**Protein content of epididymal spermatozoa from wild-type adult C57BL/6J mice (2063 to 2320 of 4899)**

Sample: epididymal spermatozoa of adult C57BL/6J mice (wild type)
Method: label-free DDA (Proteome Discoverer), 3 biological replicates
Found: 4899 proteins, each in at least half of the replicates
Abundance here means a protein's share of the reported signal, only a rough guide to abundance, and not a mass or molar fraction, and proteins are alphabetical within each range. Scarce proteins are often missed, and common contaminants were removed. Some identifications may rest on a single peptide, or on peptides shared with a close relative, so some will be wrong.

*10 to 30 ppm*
{"gene name": "2200002J24Rik", "accession": "Q9D807", "description": "RIKEN cDNA 2200002J24 gene"}
{"gene name": "2810408A11Rik", "accession": "B1AR42", "description": "RIKEN cDNA 2810408A11 gene"}
{"gene name": "4931429L15Rik", "accession": "E9PVU2", "description": "RIKEN cDNA 4931429L15 gene"}
{"gene name": "Abca14", "accession": "E9Q8F8", "description": "ATP-binding cassette, sub-family A member 14"}
{"gene name": "Abcd3", "accession": "P55096", "description": "ATP-binding cassette sub-family D member 3"}
{"gene name": "Abce1", "accession": "P61222", "description": "ATP-binding cassette sub-family E member 1"}
{"gene name": "Abhd6", "accession": "Q8R2Y0", "description": "Monoacylglycerol lipase ABHD6"}
{"gene name": "Acadm", "accession": "P45952", "description": "Medium-chain specific acyl-CoA dehydrogenase, mitochondrial"}
{"gene name": "Acot13", "accession": "Q9CQR4", "description": "Acyl-coenzyme A thioesterase 13"}
{"gene name": "Actl11", "accession": "Q9D5V1", "description": "Actin-like 11"}
{"gene name": "Acyp2", "accession": "P56375", "description": "Acylphosphatase-2"}
{"gene name": "Adcy10", "accession": "E9Q9T4", "description": "Adenylate cyclase type 10"}
{"gene name": "Add1", "accession": "Q9QYC0", "description": "Alpha-adducin"}
{"gene name": "Adk", "accession": "P55264", "description": "Adenosine kinase"}
{"gene name": "Adpgk", "accession": "A0A1L1SSF2", "description": "ADP-dependent glucokinase"}
{"gene name": "Agpat2", "accession": "Q8K3K7", "description": "1-acyl-sn-glycerol-3-phosphate acyltransferase beta"}
{"gene name": "Alg2", "accession": "Q9DBE8", "description": "Alpha-1,3/1,6-mannosyltransferase ALG2"}
{"gene name": "Alg5", "accession": "Q9DB25", "description": "Dolichyl-phosphate beta-glucosyltransferase"}
{"gene name": "Ankrd28", "accession": "Q505D1", "description": "Serine/threonine-protein phosphatase 6 regulatory ankyrin repeat subunit A"}
{"gene name": "Ano10", "accession": "Q8BH79", "description": "Anoctamin-10"}
{"gene name": "Anxa11", "accession": "P97384", "description": "Annexin A11"}
{"gene name": "Ap2a2", "accession": "P17427", "description": "AP-2 complex subunit alpha-2"}
{"gene name": "Apoa4", "accession": "P06728", "description": "Apolipoprotein A-IV"}
{"gene name": "Arg2", "accession": "O08691", "description": "Arginase-2, mitochondrial"}
{"gene name": "As3mt", "accession": "Q91WU5", "description": "Arsenite methyltransferase"}
{"gene name": "Asns", "accession": "Q61024", "description": "Asparagine synthetase [glutamine-hydrolyzing]"}
{"gene name": "Atl2", "accession": "E9QND8", "description": "Atlastin GTPase 2"}
{"gene name": "Atp13a4", "accession": "S4R234", "description": "Cation-transporting ATPase"}
{"gene name": "Atp6v0d1", "accession": "P51863", "description": "V-type proton ATPase subunit d 1"}
{"gene name": "Atp8a2", "accession": "P98200", "description": "Phospholipid-transporting ATPase IB"}
{"gene name": "Atxn3", "accession": "Q9CVD2", "description": "Ataxin-3"}
{"gene name": "B2m", "accession": "P01887", "description": "Beta-2-microglobulin"}
{"gene name": "Babam1", "accession": "Q3UI43", "description": "BRISC and BRCA1-A complex member 1"}
{"gene name": "Bpifa3", "accession": "Q80X83", "description": "BPI fold containing family A, member 3"}
{"gene name": "Bsph2", "accession": "Q0Q236", "description": "Binder of sperm protein homolog 2"}
{"gene name": "Bzw1", "accession": "A0A087WQS2", "description": "Basic leucine zipper and W2 domains 1"}
{"gene name": "Ca5b", "accession": "Q9QZA0", "description": "Carbonic anhydrase 5B, mitochondrial"}
{"gene name": "Cabs1", "accession": "Q8C633", "description": "Calcium-binding and spermatid-specific protein 1"}
{"gene name": "Cap2", "accession": "Q9CYT6", "description": "Adenylyl cyclase-associated protein 2"}
{"gene name": "Carmil1", "accession": "D3Z030", "description": "Capping protein regulator and myosin 1 linker 1"}
{"gene name": "Ccdc146", "accession": "E9Q9F7", "description": "Coiled-coil domain-containing protein 146"}
{"gene name": "Ccdc6", "accession": "D3YZP9", "description": "Coiled-coil domain-containing protein 6"}
{"gene name": "Ccdc81", "accession": "Q9D5W4", "description": "Coiled-coil domain-containing protein 81"}
{"gene name": "Ccin", "accession": "Q8CDE2", "description": "Calicin"}
{"gene name": "Ccs", "accession": "Q9WU84", "description": "Copper chaperone for superoxide dismutase"}
{"gene name": "Cds1", "accession": "P98191", "description": "Phosphatidate cytidylyltransferase 1"}
{"gene name": "Ces1c", "accession": "P23953", "description": "Carboxylesterase 1C"}
{"gene name": "Cfap100", "accession": "Q80VN0", "description": "Cilia- and flagella-associated protein 100"}
{"gene name": "Cfap126", "accession": "D3Z0N5", "description": "Protein Flattop"}
{"gene name": "Cfap61", "accession": "Q8CEL2", "description": "Cilia- and flagella-associated protein 61"}
{"gene name": "Cfap65", "accession": "Q3V0B4", "description": "Cilia- and flagella-associated protein 65"}
{"gene name": "Cfap92", "accession": "A0A571BDQ7", "description": "Cilia and flagella associated protein 92"}
{"gene name": "Cfap95", "accession": "Q9CQC3", "description": "Cilia- and flagella-associated protein 95"}
{"gene name": "Cfh", "accession": "P06909", "description": "Complement factor H"}
{"gene name": "Chkb", "accession": "O55229", "description": "Choline/ethanolamine kinase"}
{"gene name": "Cib1", "accession": "Q9Z0F4", "description": "Calcium and integrin-binding protein 1"}
{"gene name": "Cmpk2", "accession": "Q3U5Q7", "description": "UMP-CMP kinase 2, mitochondrial"}
{"gene name": "Cope", "accession": "O89079", "description": "Coatomer subunit epsilon"}
{"gene name": "Copg1", "accession": "Q9QZE5", "description": "Coatomer subunit gamma-1"}
{"gene name": "Cops5", "accession": "O35864", "description": "COP9 signalosome complex subunit 5"}
{"gene name": "Cops6", "accession": "O88545", "description": "COP9 signalosome complex subunit 6"}
{"gene name": "Cryzl2", "accession": "Q3UNZ8", "description": "Quinone oxidoreductase-like protein 2"}
{"gene name": "Ctnnd1", "accession": "E9Q906", "description": "Catenin delta 1"}
{"gene name": "Cul1", "accession": "Q9WTX6", "description": "Cullin-1"}
{"gene name": "Cul4a", "accession": "Q3TCH7", "description": "Cullin-4A"}
{"gene name": "Cyrib", "accession": "Q921M7", "description": "CYFIP-related Rac1 interactor B"}
{"gene name": "Dbt", "accession": "P53395", "description": "Lipoamide acyltransferase component of branched-chain alpha-keto acid dehydrogenase complex, mitochondrial"}
{"gene name": "Dcaf7", "accession": "P61963", "description": "DDB1- and CUL4-associated factor 7"}
{"gene name": "Defb26", "accession": "Q30KN7", "description": "Beta-defensin"}
{"gene name": "Denr", "accession": "Q9CQJ6", "description": "Density-regulated protein"}
{"gene name": "Des", "accession": "P31001", "description": "Desmin"}
{"gene name": "Dhodh", "accession": "O35435", "description": "Dihydroorotate dehydrogenase (quinone), mitochondrial"}
{"gene name": "Dmac1", "accession": "Q9CQ00", "description": "Distal membrane-arm assembly complex protein 1"}
{"gene name": "Dpysl2", "accession": "O08553", "description": "Dihydropyrimidinase-related protein 2"}
{"gene name": "Drc3", "accession": "Q9D5E4", "description": "Dynein regulatory complex subunit 3"}
{"gene name": "Dynlt1", "accession": "P51807", "description": "Dynein light chain Tctex-type 1"}
{"gene name": "Efcab14", "accession": "Q8BGQ6", "description": "EF-hand calcium-binding domain-containing protein 14"}
{"gene name": "Eftud2", "accession": "G3UZ34", "description": "116 kDa U5 small nuclear ribonucleoprotein component"}
{"gene name": "Ehd1", "accession": "Q9WVK4", "description": "EH domain-containing protein 1"}
{"gene name": "Eif2s2", "accession": "Q99L45", "description": "Eukaryotic translation initiation factor 2 subunit 2"}
{"gene name": "Eif4b", "accession": "Q8BGD9", "description": "Eukaryotic translation initiation factor 4B"}
{"gene name": "Emc1", "accession": "Q8C7X2", "description": "ER membrane protein complex subunit 1"}
{"gene name": "Emc8", "accession": "O70378", "description": "ER membrane protein complex subunit 8"}
{"gene name": "Enox2", "accession": "Q8R0Z2", "description": "Ecto-NOX disulfide-thiol exchanger 2"}
{"gene name": "Epb41", "accession": "A2A839", "description": "Protein 4.1"}
{"gene name": "Eppin", "accession": "Q9DA01", "description": "Eppin"}
{"gene name": "Erlec1", "accession": "Q8VEH8", "description": "Endoplasmic reticulum lectin 1"}
{"gene name": "Etf1", "accession": "Q8BWY3", "description": "Eukaryotic peptide chain release factor subunit 1"}
{"gene name": "F11r", "accession": "O88792", "description": "Junctional adhesion molecule A"}
{"gene name": "Fads1", "accession": "Q920L1", "description": "Acyl-CoA (8-3)-desaturase"}
{"gene name": "Fah", "accession": "P35505", "description": "Fumarylacetoacetase"}
{"gene name": "Fam186a", "accession": "K3W4Q5", "description": "Family with sequence similarity 186, member A"}
{"gene name": "Fbl", "accession": "P35550", "description": "rRNA 2'-O-methyltransferase fibrillarin"}
{"gene name": "Fdx2", "accession": "Q9CPW2", "description": "Ferredoxin-2, mitochondrial"}
{"gene name": "Fer", "accession": "P70451", "description": "Tyrosine-protein kinase Fer"}
{"gene name": "Fgb", "accession": "Q8K0E8", "description": "Fibrinogen beta chain"}
{"gene name": "Fhl1", "accession": "P97447", "description": "Four and a half LIM domains protein 1"}
{"gene name": "Fkbp3", "accession": "Q62446", "description": "Peptidyl-prolyl cis-trans isomerase FKBP3"}
{"gene name": "Fxn", "accession": "O35943", "description": "Frataxin, mitochondrial"}
{"gene name": "Galc", "accession": "P54818", "description": "Galactocerebrosidase"}
{"gene name": "Galm", "accession": "Q8K157", "description": "Galactose mutarotase"}
{"gene name": "Ggt1", "accession": "Q60928", "description": "Glutathione hydrolase 1 proenzyme"}
{"gene name": "Ggt7", "accession": "Q99JP7", "description": "Glutathione hydrolase 7"}
{"gene name": "Git1", "accession": "Q68FF6", "description": "ARF GTPase-activating protein GIT1"}
{"gene name": "Gm1110", "accession": "F6Y113", "description": "Predicted gene 1110"}
{"gene name": "Gm4922", "accession": "Q8C0N0", "description": "Sperm motility kinase Z"}
{"gene name": "Gm49661", "accession": "A0A1L1STL9", "description": "Predicted gene, 49661"}
{"gene name": "Gnas", "accession": "P63094", "description": "Guanine nucleotide-binding protein G(s) subunit alpha isoforms short"}
{"gene name": "Golgb1", "accession": "E9PVZ8", "description": "Golgin B1"}
{"gene name": "Gstm6", "accession": "G5E8M7", "description": "Glutathione S-transferase"}
{"gene name": "Gys1", "accession": "Q9Z1E4", "description": "Glycogen [starch] synthase, muscle"}
{"gene name": "H1-1", "accession": "P43275", "description": "Histone H1.1"}
{"gene name": "H1f6", "accession": "I7HFT9", "description": "H1.6 linker histone, cluster member"}
{"gene name": "Hacd2", "accession": "Q9D3B1", "description": "Very-long-chain (3R)-3-hydroxyacyl-CoA dehydratase 2"}
{"gene name": "Hdgfl3", "accession": "Q9JMG7", "description": "Hepatoma-derived growth factor-related protein 3"}
{"gene name": "Hint2", "accession": "Q9D0S9", "description": "Adenosine 5'-monophosphoramidase HINT2"}
{"gene name": "Hint3", "accession": "Q9CPS6", "description": "Adenosine 5'-monophosphoramidase HINT3"}
{"gene name": "Hnmt", "accession": "Q91VF2", "description": "Histamine N-methyltransferase"}
{"gene name": "Hnrnpa1", "accession": "P49312", "description": "Heterogeneous nuclear ribonucleoprotein A1"}
{"gene name": "Hnrnph1", "accession": "Q8C2Q7", "description": "Heterogeneous nuclear ribonucleoprotein H1"}
{"gene name": "Hpdl", "accession": "Q8K248", "description": "4-hydroxyphenylpyruvate dioxygenase-like protein"}
{"gene name": "Hsph1", "accession": "E9Q0U7", "description": "Heat shock 105kDa/110kDa protein 1"}
{"gene name": "Ilk", "accession": "O55222", "description": "Scaffold protein ILK"}
{"gene name": "Impdh2", "accession": "P24547", "description": "Inosine-5'-monophosphate dehydrogenase 2"}
{"gene name": "Iqub", "accession": "Q8CDK3", "description": "IQ motif and ubiquitin-like domain-containing protein"}
{"gene name": "Itgam", "accession": "G5E8F1", "description": "Integrin alpha M"}
{"gene name": "Itgb2", "accession": "Q542I8", "description": "Integrin beta"}
{"gene name": "Jup", "accession": "Q02257", "description": "Junction plakoglobin"}
{"gene name": "Lamp1", "accession": "P11438", "description": "Lysosome-associated membrane glycoprotein 1"}
{"gene name": "Lclat1", "accession": "Q3UN02", "description": "Lysocardiolipin acyltransferase 1"}
{"gene name": "Lhb", "accession": "A0A571BEL8", "description": "Luteinizing hormone beta"}
{"gene name": "Lpp", "accession": "Q8BFW7", "description": "Lipoma-preferred partner homolog"}
{"gene name": "Lrguk", "accession": "Q9D5S7", "description": "Leucine-rich repeat and guanylate kinase domain-containing protein"}
{"gene name": "Lrrc51", "accession": "G5E8I1", "description": "Leucine-rich repeat-containing protein 51"}
{"gene name": "Lrrc52", "accession": "Q5M8M9", "description": "Leucine-rich repeat-containing protein 52"}
{"gene name": "Lrriq4", "accession": "A6H6A4", "description": "Leucine-rich repeat and IQ domain-containing protein 4"}
{"gene name": "Lsp1", "accession": "P19973", "description": "Lymphocyte-specific protein 1"}
{"gene name": "Lyrm4", "accession": "Q8K215", "description": "LYR motif-containing protein 4"}
{"gene name": "M6pr", "accession": "P24668", "description": "Cation-dependent mannose-6-phosphate receptor"}
{"gene name": "Mdh1b", "accession": "Q5F204", "description": "Putative malate dehydrogenase 1B"}
{"gene name": "Memo1", "accession": "Q91VH6", "description": "Protein MEMO1"}
{"gene name": "Mesd", "accession": "Q9ERE7", "description": "LRP chaperone MESD"}
{"gene name": "Metap1", "accession": "Q8BP48", "description": "Methionine aminopeptidase 1"}
{"gene name": "Mmab", "accession": "Q9D273", "description": "Corrinoid adenosyltransferase MMAB"}
{"gene name": "Mpdu1", "accession": "Q9R0Q9", "description": "Mannose-P-dolichol utilization defect 1 protein"}
{"gene name": "Mpst", "accession": "Q99J99", "description": "3-mercaptopyruvate sulfurtransferase"}
{"gene name": "Mroh8", "accession": "E9PYI4", "description": "Maestro heat-like repeat family member 8"}
{"gene name": "Mtor", "accession": "Q9JLN9", "description": "Serine/threonine-protein kinase mTOR"}
{"gene name": "Mypn", "accession": "Q5DTJ9", "description": "Myopalladin"}
{"gene name": "Ncam1", "accession": "A0A0A6YY47", "description": "Neural cell adhesion molecule 1"}
{"gene name": "Nckap1l", "accession": "A0A2R8VHC4", "description": "NCK associated protein 1 like"}
{"gene name": "Ndc1", "accession": "Q8VCB1", "description": "Nucleoporin NDC1"}
{"gene name": "Ndufab1", "accession": "F8WJ64", "description": "Acyl carrier protein"}
{"gene name": "Ndufb11b", "accession": "Q9CQ68", "description": "NADH dehydrogenase [ubiquinone] 1 beta subcomplex subunit 11, mitochondrial"}
{"gene name": "Ndufb2", "accession": "Q9CPU2", "description": "NADH dehydrogenase [ubiquinone] 1 beta subcomplex subunit 2, mitochondrial"}
{"gene name": "Ndufb8", "accession": "Q9D6J5", "description": "NADH dehydrogenase [ubiquinone] 1 beta subcomplex subunit 8, mitochondrial"}
{"gene name": "Ndufv3", "accession": "Q3U422", "description": "NADH:ubiquinone oxidoreductase core subunit V3"}
{"gene name": "Nedd4", "accession": "P46935", "description": "E3 ubiquitin-protein ligase NEDD4"}
{"gene name": "Nkx3-2", "accession": "P97503", "description": "Homeobox protein Nkx-3.2"}
{"gene name": "Nme4", "accession": "Q9WV84", "description": "Nucleoside diphosphate kinase, mitochondrial"}
{"gene name": "Nmnat3", "accession": "Q99JR6", "description": "Nicotinamide/nicotinic acid mononucleotide adenylyltransferase 3"}
{"gene name": "Nras", "accession": "P08556", "description": "GTPase NRas"}
{"gene name": "Nt5c", "accession": "Q9JM14", "description": "5'(3')-deoxyribonucleotidase, cytosolic type"}
{"gene name": "Nub1", "accession": "P54729", "description": "NEDD8 ultimate buster 1"}
{"gene name": "Nudt13", "accession": "Q8JZU0", "description": "NAD(P)H pyrophosphatase NUDT13, mitochondrial"}
{"gene name": "Nudt2", "accession": "P56380", "description": "Bis(5'-nucleosyl)-tetraphosphatase [asymmetrical]"}
{"gene name": "Nupr2", "accession": "Q497P3", "description": "Nuclear protein 2"}
{"gene name": "Oaz3", "accession": "Q9R109", "description": "Ornithine decarboxylase antizyme 3"}
{"gene name": "Odf4", "accession": "A0A0R4J255", "description": "Outer dense fiber of sperm tails 4"}
{"gene name": "Pacsin2", "accession": "Q9WVE8", "description": "Protein kinase C and casein kinase substrate in neurons protein 2"}
{"gene name": "Pbp2", "accession": "E9QLE5", "description": "Phosphatidylethanolamine binding protein 2"}
{"gene name": "Pccb", "accession": "E9Q1J7", "description": "Propionyl-CoA carboxylase beta chain, mitochondrial"}
{"gene name": "Pcsk4", "accession": "P29121", "description": "Proprotein convertase subtilisin/kexin type 4"}
{"gene name": "Pfkfb3", "accession": "A7UAK5", "description": "6-phosphofructo-2-kinase/fructose-2, 6-biphosphatase 3 splice variant 2"}
{"gene name": "Pigt", "accession": "Q8BXQ2", "description": "GPI-anchor transamidase component PIGT"}
{"gene name": "Plcz1", "accession": "Q8K4D7", "description": "1-phosphatidylinositol 4,5-bisphosphate phosphodiesterase zeta-1"}
{"gene name": "Plin4", "accession": "A0A571BEC9", "description": "Perilipin 4"}
{"gene name": "Plp2", "accession": "Q9R1Q7", "description": "Proteolipid protein 2"}
{"gene name": "Plpbp", "accession": "Q9Z2Y8", "description": "Pyridoxal phosphate homeostasis protein"}
{"gene name": "Pmis2", "accession": "Q8CES1", "description": "Transmembrane protein PMIS2"}
{"gene name": "Pnmt", "accession": "P40935", "description": "Phenylethanolamine N-methyltransferase"}
{"gene name": "Ppp2r1b", "accession": "H3BKU1", "description": "Protein phosphatase 2, regulatory subunit A, beta"}
{"gene name": "Prpf8", "accession": "Q99PV0", "description": "Pre-mRNA-processing-splicing factor 8"}
{"gene name": "Prss43", "accession": "Q76HL1", "description": "Serine protease 43"}
{"gene name": "Prss48", "accession": "Q14B25", "description": "Serine protease 48"}
{"gene name": "Psme4", "accession": "Q5SSW2", "description": "Proteasome activator complex subunit 4"}
{"gene name": "Ptges2", "accession": "Q8BWM0", "description": "Prostaglandin E synthase 2"}
{"gene name": "Ptrh2", "accession": "Q8R2Y8", "description": "Peptidyl-tRNA hydrolase 2, mitochondrial"}
{"gene name": "Purb", "accession": "O35295", "description": "Transcriptional regulator protein Pur-beta"}
{"gene name": "Pycr3", "accession": "Q9DCC4", "description": "Pyrroline-5-carboxylate reductase 3"}
{"gene name": "Q810N5", "accession": "Q810N5", "description": "Uncharacterized protein C12orf60 homolog"}
{"gene name": "Q810S2", "accession": "Q810S2", "description": "Uncharacterized protein C2orf74 homolog"}
{"gene name": "Rab8b", "accession": "P61028", "description": "Ras-related protein Rab-8B"}
{"gene name": "Rabggtb", "accession": "A0A0G2JDK3", "description": "Geranylgeranyl transferase type II subunit beta"}
{"gene name": "Rangap1", "accession": "P46061", "description": "Ran GTPase-activating protein 1"}
{"gene name": "Rbm3", "accession": "O89086", "description": "RNA-binding protein 3"}
{"gene name": "Rbx1", "accession": "A0A2R8W6G1", "description": "cullin-RING-type E3 NEDD8 transferase"}
{"gene name": "Reep5", "accession": "G3X8R0", "description": "Receptor expression-enhancing protein"}
{"gene name": "Rpl27a", "accession": "P14115", "description": "Large ribosomal subunit protein uL15"}
{"gene name": "Rpl37a", "accession": "P61514", "description": "Large ribosomal subunit protein eL43"}
{"gene name": "Rpl38", "accession": "Q9JJI8", "description": "Large ribosomal subunit protein eL38"}
{"gene name": "Rps24", "accession": "P62849", "description": "Small ribosomal subunit protein eS24"}
{"gene name": "Rps28", "accession": "G3UYV7", "description": "Small ribosomal subunit protein eS28"}
{"gene name": "Rps4l", "accession": "Q3V1Z5", "description": "40S ribosomal protein S4"}
{"gene name": "Ruvbl2", "accession": "Q9WTM5", "description": "RuvB-like 2"}
{"gene name": "Samhd1", "accession": "Q60710", "description": "Deoxynucleoside triphosphate triphosphohydrolase SAMHD1"}
{"gene name": "Sec16a", "accession": "E9QAT4", "description": "Protein transport protein Sec16A"}
{"gene name": "Selenot", "accession": "P62342", "description": "Thioredoxin reductase-like selenoprotein T"}
{"gene name": "Sfpq", "accession": "Q8VIJ6", "description": "Splicing factor, proline- and glutamine-rich"}
{"gene name": "Shpk", "accession": "Q9D5J6", "description": "Sedoheptulokinase"}
{"gene name": "Skp1", "accession": "Q9WTX5", "description": "S-phase kinase-associated protein 1"}
{"gene name": "Slc25a25", "accession": "A2ASZ8", "description": "Mitochondrial adenyl nucleotide antiporter SLC25A25"}
{"gene name": "Slc6a21", "accession": "Q3V0K1", "description": "Solute carrier family 6 member 21"}
{"gene name": "Snrnp200", "accession": "Q6P4T2", "description": "U5 small nuclear ribonucleoprotein 200 kDa helicase"}
{"gene name": "Snrpb", "accession": "P27048", "description": "Small nuclear ribonucleoprotein-associated protein B"}
{"gene name": "Snrpd3", "accession": "P62320", "description": "Small nuclear ribonucleoprotein Sm D3"}
{"gene name": "Snx3", "accession": "Q78ZM0", "description": "Sorting nexin-3"}
{"gene name": "Spata32", "accession": "Q8C5V0", "description": "Spermatogenesis-associated protein 32"}
{"gene name": "Speer1f", "accession": "L7N294", "description": "Predicted gene 8897"}
{"gene name": "Spink14", "accession": "B9EJP9", "description": "Predicted gene, EG433178"}
{"gene name": "Spmip9", "accession": "Q9DAG4", "description": "Protein SPMIP9"}
{"gene name": "Sra1", "accession": "Q80VJ2", "description": "Steroid receptor RNA activator 1"}
{"gene name": "Sri", "accession": "Q6P069", "description": "Sorcin"}
{"gene name": "Ssr1", "accession": "A0A286YDB7", "description": "Translocon-associated protein subunit alpha"}
{"gene name": "Stk24", "accession": "Q99KH8", "description": "Serine/threonine-protein kinase 24"}
{"gene name": "Stk39", "accession": "Q9Z1W9", "description": "STE20/SPS1-related proline-alanine-rich protein kinase"}
{"gene name": "Stpg4", "accession": "Q9DAG5", "description": "Protein STPG4"}
{"gene name": "Styxl1", "accession": "Q9DAR2", "description": "Serine/threonine/tyrosine interacting-like 1"}
{"gene name": "Sumo2", "accession": "H7BWX9", "description": "Small ubiquitin-like modifier 2"}
{"gene name": "Synj1", "accession": "Q8CHC4", "description": "Synaptojanin-1"}
{"gene name": "Synj2bp", "accession": "Q9D6K5", "description": "Synaptojanin-2-binding protein"}
{"gene name": "Tars1", "accession": "Q9D0R2", "description": "Threonine--tRNA ligase 1, cytoplasmic"}
{"gene name": "Tbc1d15", "accession": "Q9CXF4", "description": "TBC1 domain family member 15"}
{"gene name": "Tex15", "accession": "F8VPN2", "description": "Testis-expressed protein 15"}
{"gene name": "Tex47", "accession": "Q9D5W8", "description": "Testis-expressed protein 47"}
{"gene name": "Tex48", "accession": "Q9DA81", "description": "Testis expressed 48"}
{"gene name": "Timm23", "accession": "Q9WTQ8", "description": "Mitochondrial import inner membrane translocase subunit Tim23"}
{"gene name": "Tln2", "accession": "A0A1L1SQ51", "description": "Talin 2"}
{"gene name": "Tm7sf2", "accession": "E0CX74", "description": "Delta(14)-sterol reductase TM7SF2"}
{"gene name": "Tmem109", "accession": "D3Z0I8", "description": "Transmembrane protein 109"}
{"gene name": "Tmem225", "accession": "Q9D9S2", "description": "Transmembrane protein 225"}
{"gene name": "Tmem33", "accession": "A0A0R4J1Z3", "description": "Transmembrane protein 33"}
{"gene name": "Tmt1a", "accession": "A0A2R8VK72", "description": "Thiol methyltransferase 1A1"}
{"gene name": "Tnks1bp1", "accession": "P58871", "description": "182 kDa tankyrase-1-binding protein"}
{"gene name": "Trappc10", "accession": "Q3TLI0", "description": "Trafficking protein particle complex subunit 10"}
{"gene name": "Trappc9", "accession": "Q3U0M1", "description": "Trafficking protein particle complex subunit 9"}
{"gene name": "Trim28", "accession": "Q62318", "description": "Transcription intermediary factor 1-beta"}
{"gene name": "Tsbp1", "accession": "A2CG24", "description": "Testis expressed basic protein 1"}
{"gene name": "Tsnax", "accession": "Q9QZE7", "description": "Translin-associated protein X"}
{"gene name": "Tspan6", "accession": "Q99L96", "description": "Tetraspanin"}
{"gene name": "Ttc29", "accession": "Q80VM3", "description": "Tetratricopeptide repeat protein 29"}
{"gene name": "Tubb2a", "accession": "Q7TMM9", "description": "Tubulin beta-2A chain"}
{"gene name": "Ubac1", "accession": "Q8VDI7", "description": "Ubiquitin-associated domain-containing protein 1"}
{"gene name": "Ufl1", "accession": "Q8CCJ3", "description": "E3 UFM1-protein ligase 1"}
{"gene name": "Ufsp2", "accession": "Q99K23", "description": "Ufm1-specific protease 2"}
{"gene name": "Vti1b", "accession": "Q91XH6", "description": "Vesicle transport through interaction with t-SNAREs 1B"}
{"gene name": "Wbp2nl", "accession": "Q9D529", "description": "Postacrosomal sheath WW domain-binding protein"}
{"gene name": "Wfdc10", "accession": "Q3V2J9", "description": "WAP four-disulfide core domain 10"}